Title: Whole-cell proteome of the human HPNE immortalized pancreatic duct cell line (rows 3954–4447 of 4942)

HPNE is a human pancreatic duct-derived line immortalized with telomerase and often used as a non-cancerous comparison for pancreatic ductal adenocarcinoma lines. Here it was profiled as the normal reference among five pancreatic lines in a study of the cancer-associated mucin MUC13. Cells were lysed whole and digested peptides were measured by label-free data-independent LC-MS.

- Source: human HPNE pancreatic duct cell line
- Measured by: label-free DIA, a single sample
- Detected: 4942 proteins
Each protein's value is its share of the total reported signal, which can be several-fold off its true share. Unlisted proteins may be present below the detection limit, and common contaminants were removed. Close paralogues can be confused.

APOO: 5.1 ppm; AGPAT2: 5.1 ppm; DHX8: 5.1 ppm; CEPT1: 5.1 ppm; CSNK1D: 5.1 ppm; FOCAD: 5 ppm; PNKP: 5 ppm; ZC3HAV1L: 5 ppm; MCAT: 5 ppm; TNFAIP2: 5 ppm; MARCHF5: 5 ppm; AAMDC: 5 ppm.
TSEN15: 5 ppm; NSD2: 4.9 ppm; AP1G2: 4.9 ppm; CASC3: 4.9 ppm; ZFYVE19: 4.9 ppm; CEMIP2: 4.9 ppm; MYL6B: 4.9 ppm; PAK4: 4.9 ppm; SCAF8: 4.9 ppm; ERI3: 4.9 ppm; DHX33: 4.9 ppm; ZDHHC13: 4.9 ppm.
YIPF6: 4.9 ppm; INTS11: 4.9 ppm; EARS2: 4.9 ppm; RABL6: 4.9 ppm; ZNF787: 4.9 ppm; FLYWCH2: 4.9 ppm; SYNJ2: 4.9 ppm; COMMD2: 4.8 ppm; SH3BGRL2: 4.8 ppm; DERL2: 4.8 ppm; MLST8: 4.8 ppm; OARD1: 4.8 ppm.
ITPRIP: 4.8 ppm; HSPA2: 4.8 ppm; HECTD3: 4.8 ppm; CCDC9B: 4.8 ppm; SYNPO: 4.8 ppm; ZC3H7B: 4.8 ppm; SEPTIN6: 4.8 ppm; FAM118B: 4.8 ppm; TRIM33: 4.8 ppm; SYNC: 4.8 ppm; VTI1A: 4.8 ppm; SPATS2: 4.8 ppm.
GINS3: 4.8 ppm; MKLN1: 4.7 ppm; ASS1: 4.7 ppm; SP1: 4.7 ppm; ITPK1: 4.7 ppm; RPTOR: 4.7 ppm; ANKMY2: 4.7 ppm; STARD3NL: 4.7 ppm; HELLS: 4.7 ppm; XRN1: 4.7 ppm; FASTKD5: 4.7 ppm; TRIM21: 4.7 ppm.
SFSWAP: 4.7 ppm; CFAP298: 4.7 ppm; TFCP2: 4.7 ppm; MAPKAPK3: 4.7 ppm; PNISR: 4.7 ppm; MED27: 4.6 ppm; IMPACT: 4.6 ppm; RPAP1: 4.6 ppm; ACAD8: 4.6 ppm; MTMR9: 4.6 ppm; PTGR3: 4.6 ppm; CSNK1G3: 4.6 ppm.
MLF2: 4.6 ppm; ENDOG: 4.6 ppm; MBD2: 4.6 ppm; MAPK8: 4.6 ppm; PHLDA1: 4.6 ppm; MPP1: 4.6 ppm; PPP2R5E: 4.6 ppm; CNOT7: 4.6 ppm; TMC5: 4.6 ppm; ZMYM3: 4.6 ppm; BLOC1S2: 4.6 ppm; TWSG1: 4.6 ppm.
BSDC1: 4.6 ppm; RAB19: 4.6 ppm; GTF3C2: 4.6 ppm; ALG11: 4.6 ppm; VPS37A: 4.6 ppm; MACROD1: 4.6 ppm; NDUFAF1: 4.5 ppm; CA13: 4.5 ppm; TMBIM1: 4.5 ppm; CRLF3: 4.5 ppm; MTMR1: 4.5 ppm; HIP1: 4.5 ppm.
ASDURF: 4.5 ppm; POLE4: 4.5 ppm; KCTD5: 4.5 ppm; PCGF2: 4.5 ppm; BUD23: 4.5 ppm; CACNA2D1: 4.5 ppm; MIA2: 4.5 ppm; SGTB: 4.5 ppm; CLCN7: 4.5 ppm; SLC25A15: 4.5 ppm; ZFAND6: 4.5 ppm; POLD3: 4.5 ppm.
CCDC59: 4.5 ppm; DVL2: 4.4 ppm; PRCC: 4.4 ppm; C18orf32: 4.4 ppm; CPT1A: 4.4 ppm; AAR2: 4.4 ppm; RABEP1: 4.4 ppm; GCAT: 4.4 ppm; EFNB2: 4.4 ppm; TNFRSF10B: 4.4 ppm; MOB2: 4.3 ppm; MIEN1: 4.3 ppm.
STRIP1: 4.3 ppm; CD55: 4.3 ppm; CTPS2: 4.3 ppm; PEX5: 4.3 ppm; HS2ST1: 4.3 ppm; SPTLC3: 4.3 ppm; SRGAP1: 4.3 ppm; GATD1: 4.3 ppm; GGT7: 4.3 ppm; GOLPH3L: 4.3 ppm; BDH2: 4.3 ppm; ACOT8: 4.3 ppm.
AKAP9: 4.3 ppm; DHRS7B: 4.3 ppm; CPD: 4.3 ppm; RBMXL1: 4.3 ppm; CEP41: 4.3 ppm; MFF: 4.3 ppm; UBXN6: 4.3 ppm; GPD1L: 4.3 ppm; FRMPD3: 4.3 ppm; CDIPT: 4.3 ppm; TAB1: 4.3 ppm; BMI1: 4.2 ppm.
VWA5A: 4.2 ppm; STX10: 4.2 ppm; DDX49: 4.2 ppm; REEP3: 4.2 ppm; SETX: 4.2 ppm; SMIM20: 4.2 ppm; DCTN5: 4.2 ppm; CHURC1: 4.2 ppm; TLN2: 4.2 ppm; TARBP2: 4.2 ppm; VMP1: 4.2 ppm; CHMP7: 4.2 ppm.
RTL8C: 4.2 ppm; PIP5K1A: 4.2 ppm; DDR2: 4.2 ppm; CPNE7: 4.1 ppm; MRPS30: 4.1 ppm; IFIT2: 4.1 ppm; ZNF346: 4.1 ppm; SELENOF: 4.1 ppm; DPCD: 4.1 ppm; XXYLT1: 4.1 ppm; USP22: 4.1 ppm; POM121: 4.1 ppm.
ARMC8: 4.1 ppm; PHF14: 4.1 ppm; RAB27A: 4.1 ppm; TBC1D4: 4.1 ppm; CEP97: 4.1 ppm; ARL8A: 4.1 ppm; EHHADH: 4.1 ppm; ADA: 4.1 ppm; MICAL1: 4.1 ppm; SERINC3: 4.1 ppm; AIFM2: 4 ppm; ORC3: 4 ppm.
MARS2: 4 ppm; CDC34: 4 ppm; ANKRD13A: 4 ppm; GTPBP6: 4 ppm; PREPL: 4 ppm; GPSM1: 4 ppm; ZBTB8OS: 4 ppm; TLE3: 4 ppm; SMAP2: 4 ppm; COIL: 4 ppm; YPEL5: 4 ppm; WDR73: 4 ppm.
CERS5: 3.9 ppm; MRPS17: 3.9 ppm; PCCA: 3.9 ppm; AFAP1L2: 3.9 ppm; MAPK9: 3.9 ppm; CYFIP2: 3.9 ppm; ISYNA1: 3.9 ppm; FDX1: 3.9 ppm; BDH1: 3.9 ppm; TBP: 3.9 ppm; QPCTL: 3.9 ppm; TIMM23: 3.9 ppm.
GTF2H1: 3.9 ppm; CYP4F11: 3.9 ppm; PLXDC2: 3.8 ppm; NECTIN3: 3.8 ppm; SPIN1: 3.8 ppm; PRKRIP1: 3.8 ppm; ENO3: 3.8 ppm; CBLL1: 3.8 ppm; TPD52L1: 3.8 ppm; HLA-H: 3.8 ppm; PPIG: 3.8 ppm; TMT1B: 3.8 ppm.
ATAD3B: 3.8 ppm; HAUS6: 3.8 ppm; MYO5B: 3.8 ppm; NAA11: 3.8 ppm; COX11: 3.8 ppm; POGLUT1: 3.8 ppm; CC2D1B: 3.8 ppm; COG6: 3.8 ppm; ARRB1: 3.7 ppm; FNBP1L: 3.7 ppm; FLAD1: 3.7 ppm; MTG1: 3.7 ppm.
SORL1: 3.7 ppm; CORO7: 3.7 ppm; BRAP: 3.7 ppm; COA6: 3.7 ppm; CRABP2: 3.7 ppm; ATP11A: 3.7 ppm; DDHD2: 3.7 ppm; NUDT2: 3.7 ppm; STK4: 3.7 ppm; PTPN9: 3.7 ppm; HSDL1: 3.7 ppm; TPBG: 3.7 ppm.
SUGP1: 3.7 ppm; BCL2L1: 3.7 ppm; CLP1: 3.7 ppm; SRFBP1: 3.7 ppm; AKR1C2: 3.7 ppm; RICTOR: 3.7 ppm; PRIM2: 3.6 ppm; SRGAP2: 3.6 ppm; NEDD4L: 3.6 ppm; TBC1D8: 3.6 ppm; PFKFB2: 3.6 ppm; RBPJ: 3.6 ppm.
AGA: 3.6 ppm; SFT2D2: 3.6 ppm; CRYL1: 3.6 ppm; INTS14: 3.6 ppm; MICU2: 3.6 ppm; TLCD1: 3.6 ppm; PDF: 3.6 ppm; GCA: 3.6 ppm; TMEM115: 3.6 ppm; AGO1: 3.6 ppm; COL4A2: 3.6 ppm; PCBP4: 3.6 ppm.
CARMIL1: 3.6 ppm; ARID2: 3.6 ppm; RAB6B: 3.6 ppm; ISOC2: 3.6 ppm; TOX4: 3.6 ppm; CARNMT1: 3.6 ppm; SBF1: 3.6 ppm; ATP6V0A2: 3.6 ppm; COG8: 3.6 ppm; HLTF: 3.6 ppm; TBC1D2: 3.5 ppm; EPN2: 3.5 ppm.
MRPL32: 3.5 ppm; ZFYVE16: 3.5 ppm; LIMD1: 3.5 ppm; TRIM58: 3.5 ppm; SMC6: 3.5 ppm; SDC4: 3.5 ppm; TAF7: 3.5 ppm; DNAJB2: 3.5 ppm; KATNAL1: 3.5 ppm; ARHGAP18: 3.5 ppm; TACC1: 3.4 ppm; PGM2L1: 3.4 ppm.
UBR2: 3.4 ppm; GHDC: 3.4 ppm; NAB2: 3.4 ppm; TSC2: 3.4 ppm; ZCCHC3: 3.4 ppm; NOP10: 3.4 ppm; RFX1: 3.4 ppm; JUNB: 3.4 ppm; FRMD8: 3.4 ppm; GUSB: 3.4 ppm; METTL14: 3.4 ppm; MRPL35: 3.3 ppm.
STAM2: 3.3 ppm; ARPIN: 3.3 ppm; DPP7: 3.3 ppm; SGPP1: 3.3 ppm; PTS: 3.3 ppm; LYRM4: 3.3 ppm; PAXX: 3.3 ppm; SPTBN2: 3.3 ppm; TSC22D2: 3.3 ppm; SDCBP2: 3.3 ppm; AGPAT3: 3.3 ppm; RPUSD2: 3.3 ppm.
KIAA1143: 3.3 ppm; NEDD4: 3.3 ppm; METTL16: 3.3 ppm; RABL3: 3.3 ppm; GALNT1: 3.3 ppm; GOLGA1: 3.2 ppm; CNOT11: 3.2 ppm; KIF1B: 3.2 ppm; NOL3: 3.2 ppm; DDB2: 3.2 ppm; CDC45: 3.2 ppm; STK38L: 3.2 ppm.
SYNE2: 3.2 ppm; HIRIP3: 3.2 ppm; CCDC90B: 3.2 ppm; HUS1: 3.2 ppm; NFKBIB: 3.2 ppm; MAP2K4: 3.2 ppm; NCK2: 3.2 ppm; ZNF428: 3.2 ppm; TREX1: 3.2 ppm; GOLGA7: 3.1 ppm; OASL: 3.1 ppm; SCAF4: 3.1 ppm.
QTRT1: 3.1 ppm; STBD1: 3.1 ppm; SCIN: 3.1 ppm; ZC3H13: 3.1 ppm; HSPA12A: 3.1 ppm; SDE2: 3.1 ppm; PCLAF: 3.1 ppm; VAV2: 3.1 ppm; NDC1: 3.1 ppm; PI4KA: 3.1 ppm; OPLAH: 3.1 ppm; GGT1: 3.1 ppm.
TMEM87B: 3.1 ppm; TRIM32: 3.1 ppm; FBXO7: 3.1 ppm; HS1BP3: 3.1 ppm; PIN1: 3.1 ppm; SCEL: 3.1 ppm; CHTF18: 3.1 ppm; MVB12A: 3.1 ppm; XPO4: 3.1 ppm; RAB24: 3.1 ppm; PRKD2: 3.1 ppm; TMEM192: 3.1 ppm.
MOSPD2: 3.1 ppm; CLMN: 3 ppm; TMEM230: 3 ppm; ALAD: 3 ppm; ELOVL1: 3 ppm; SMARCD1: 3 ppm; NUMBL: 3 ppm; PLEK2: 3 ppm; ATAD2: 3 ppm; TNS4: 3 ppm; PKP3: 3 ppm; ARHGEF18: 3 ppm.
DIAPH3: 3 ppm; RBM5: 3 ppm; ZNF217: 3 ppm; PHLDA3: 3 ppm; NCOR2: 3 ppm; WDR45B: 3 ppm; PHLDA2: 3 ppm; TTC19: 3 ppm; SMG8: 3 ppm; CLYBL: 2.9 ppm; HAUS1: 2.9 ppm; TRUB2: 2.9 ppm.
FYTTD1: 2.9 ppm; PGPEP1: 2.9 ppm; TRIM5: 2.9 ppm; MRPL34: 2.9 ppm; GPATCH8: 2.9 ppm; HTRA2: 2.9 ppm; MTM1: 2.9 ppm; NT5DC3: 2.9 ppm; ABCC4: 2.9 ppm; MMP1: 2.9 ppm; UXS1: 2.9 ppm; UBASH3B: 2.9 ppm.
Q6ZSR9 (Uncharacterized protein FLJ45252): 2.9 ppm; UNG: 2.9 ppm; HAUS4: 2.9 ppm; NSUN4: 2.8 ppm; HSD17B7: 2.8 ppm; STRA6: 2.8 ppm; ARHGAP32: 2.8 ppm; ARHGEF28: 2.8 ppm; ALKBH5: 2.8 ppm; CCNY: 2.8 ppm; TRAPPC2L: 2.8 ppm; NOTCH2: 2.8 ppm.
CEP43: 2.8 ppm; SULT2B1: 2.8 ppm; COX7A2L: 2.8 ppm; HOMER3: 2.8 ppm; PARD3: 2.8 ppm; TTI2: 2.8 ppm; TMEM63B: 2.8 ppm; SZRD1: 2.8 ppm; KIRREL1: 2.8 ppm; ERBB2: 2.8 ppm; GALNT5: 2.8 ppm; FBN1: 2.8 ppm.
ITM2C: 2.7 ppm; MMTAG2: 2.7 ppm; UBE2Q1: 2.7 ppm; AGPAT5: 2.7 ppm; TTC5: 2.7 ppm; RRP36: 2.7 ppm; IFI44L: 2.7 ppm; DOCK9: 2.7 ppm; XRCC4: 2.7 ppm; FAM177A1: 2.7 ppm; CMC4: 2.7 ppm; CNOT10: 2.7 ppm.
WDR13: 2.7 ppm; RUSF1: 2.7 ppm; RNF113A: 2.7 ppm; PARG: 2.7 ppm; PKN1: 2.7 ppm; LLGL2: 2.7 ppm; RASAL2: 2.7 ppm; ITGA1: 2.7 ppm; INIP: 2.7 ppm; FMO3: 2.7 ppm; SERPINF1: 2.6 ppm; PGK2: 2.6 ppm.
MTIF2: 2.6 ppm; IRF2BP1: 2.6 ppm; DNAJB14: 2.6 ppm; IRF2BPL: 2.6 ppm; PUM2: 2.6 ppm; EPHX4: 2.6 ppm; SMC1B: 2.6 ppm; PIP4K2B: 2.6 ppm; NCAPD3: 2.6 ppm; PHACTR4: 2.6 ppm; BIN3: 2.6 ppm; TRRAP: 2.6 ppm.
MT-CO3: 2.6 ppm; SELENOS: 2.6 ppm; GINS4: 2.6 ppm; TBC1D10A: 2.6 ppm; MED17: 2.6 ppm; SLC39A10: 2.6 ppm; GMFG: 2.6 ppm; HDAC6: 2.6 ppm; DENND4C: 2.6 ppm; MEF2D: 2.6 ppm; EIF5A2: 2.6 ppm; MIDEAS: 2.6 ppm.
CFAP36: 2.6 ppm; DHX32: 2.6 ppm; CARD16: 2.5 ppm; ABHD16A: 2.5 ppm; FBXO3: 2.5 ppm; LRATD2: 2.5 ppm; MAFG: 2.5 ppm; RPRD2: 2.5 ppm; TASOR: 2.5 ppm; NF1: 2.5 ppm; BUD13: 2.5 ppm; RHOT1: 2.5 ppm.
EMC10: 2.5 ppm; CRIP1: 2.5 ppm; LENG8: 2.5 ppm; ZFP36L1: 2.5 ppm; GID8: 2.5 ppm; MICU1: 2.5 ppm; ALDH1L2: 2.5 ppm; AGRN: 2.5 ppm; RAB43: 2.5 ppm; NOL8: 2.5 ppm; STRIP2: 2.5 ppm; SUMF1: 2.5 ppm.
B3GNT3: 2.4 ppm; MTCL2: 2.4 ppm.